## Saccharomyces cerevisiae Glucose-signaling factor 2 (GSF2)

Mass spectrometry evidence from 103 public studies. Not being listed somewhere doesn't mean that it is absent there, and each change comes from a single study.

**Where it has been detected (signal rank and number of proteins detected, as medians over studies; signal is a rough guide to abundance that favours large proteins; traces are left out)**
- cultured cells | no. 600 of 3000 (81 studies, middle half 520 to 740)
- colonies | no. 810 of 2500 (1 study)
- meiotic cells | no. 920 of 2600 (1 study)

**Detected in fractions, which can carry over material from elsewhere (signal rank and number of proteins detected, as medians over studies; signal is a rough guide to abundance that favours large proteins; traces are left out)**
- cultured cells, ER membranes, Elo3 immunoisolation | no. 12 of 2100 (1 study)
- cultured cells, ER membranes, Rtn1 immunoisolation | no. 21 of 1600 (1 study)
- cultured cells, vacuolar membrane | no. 55 of 2600 (1 study)
- cultured cells, carbonate-washed membranes | no. 120 of 2900 (1 study)
- cultured cells, 6,000 g pellet | no. 240 of 4000 (1 study)
- cultured cells, insoluble fraction | no. 220 of 3000 (2 studies, 210 to 220)
- cultured cells, vacuoles | no. 180 of 1600 (4 studies, 120 to 250)
- cultured cells, nucleus | no. 270 of 3400 (2 studies, 210 to 320)
- cultured cells, 3,000 g pellet | no. 340 of 3900 (1 study)
- cultured cells, 1,000 g pellet | no. 350 of 3900 (1 study)
- cultured cells, 12,000 g pellet | no. 370 of 3600 (1 study)
- cultured cells, mitochondria | no. 330 of 2800 (5 studies, 210 to 420)
- cultured cells, crude membranes | no. 460 of 3500 (1 study)
- cultured cells, ribosomes | no. 440 of 1900 (1 study)
- cultured cells, 24,000 g pellet | no. 880 of 3400 (1 study)
- cultured cells, chromatin | no. 1200 of 4600 (1 study)

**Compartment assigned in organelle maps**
- endoplasmic reticulum | yeast cells

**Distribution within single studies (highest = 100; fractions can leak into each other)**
- fractions of cultured cells: ER membranes, Rtn1 immunoisolation 100, carbonate-washed membranes 19, crude membranes 7, whole 3
- fractions of cultured cells: 6,000 g pellet 100, 3,000 g pellet 89, 1,000 g pellet 80, 12,000 g pellet 48, down to 78,000 g pellet 1

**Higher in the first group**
- nitrogen limitation (C/N 30) vs carbon limitation [Saccharomyces cerevisiae chemostat cultures at dilution rate 0.2 per hour]: 1.3-fold (n=2)
- nitrogen limitation (C/N 50) vs carbon limitation [Saccharomyces cerevisiae chemostat cultures at dilution rate 0.2 per hour]: 1.4-fold (n=2)
- 10 mM 3-AT (15 min) vs untreated, monosome fraction [sucrose gradient fractions of formaldehyde-crosslinked cytoplasmic extracts from Saccharomyces cerevisiae BY4741 cells]: 2.4-fold (n=4)

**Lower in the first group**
- rpn4 deletion vs wild type, both untreated [wild-type Saccharomyces cerevisiae cells grown in SCD medium]: 1.5-fold (n=4)
- 42 °C for 60 min vs 25 °C, wild type [Saccharomyces cerevisiae cells]: 1.6-fold (n=3)
- 42 °C for 60 min vs 25 °C, Hsf1-depleted Msn2/4-deleted cells [Saccharomyces cerevisiae cells]: 2.6-fold (n=3)
- Hsf1 depletion with Msn2/Msn4 deletion vs wild type, at 42 °C for 60 min [Saccharomyces cerevisiae cells]: 2.1-fold (n=3)
- desiccated and rehydrated soluble fraction vs total lysate [clarified lysate of Saccharomyces cerevisiae BY4742 cells from log-phase culture]: 6.3-fold (n=3)
- 37 °C vs 23 °C in wild type [mitochondria isolated from Saccharomyces cerevisiae YPH499 cells]: 1.7-fold (n=4)

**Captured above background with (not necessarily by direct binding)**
- His-Hsc82 pull-down vs untagged strain pull-down [cobalt-affinity pull-downs from UV-irradiated Saccharomyces cerevisiae W303 cells]: 2.7-fold (n=3)
- ALFA-tagged Lcb1 pull-down vs untagged control pull-down [anti-ALFA pull-downs from Saccharomyces cerevisiae cells]: 4.2-fold (n=3)
- ALFA-tagged Lcb1 lacking transmembrane helix 1 pull-down vs untagged control pull-down [anti-ALFA pull-downs from Saccharomyces cerevisiae cells]: 2.5-fold (n=3)
- V5-Pdr3 pull-down vs untagged control, both under import stress [anti-V5 pull-downs of V5-Pdr3 from W303 yeast cells vs anti-V5 pull-downs from W303 yeast cells (no V5 tag control)]: 4.6-fold (n=2)
- intermembrane space APEX vs no APEX, wild type [streptavidin pull-downs of biotinylated proteins from isolated mitochondria of Saccharomyces cerevisiae]: quantified only in WT IMS-APEX (n=4)

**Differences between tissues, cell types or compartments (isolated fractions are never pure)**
- Elo3-isolated ER membranes vs whole cell lysate [Saccharomyces cerevisiae cells expressing Elo3 bait grown in SCD complete medium]: 24-fold higher (n=3)
- Rtn1-isolated ER membranes vs whole cell lysate [Saccharomyces cerevisiae cells expressing Rtn1 bait grown in SCD complete medium]: 20-fold higher (n=3)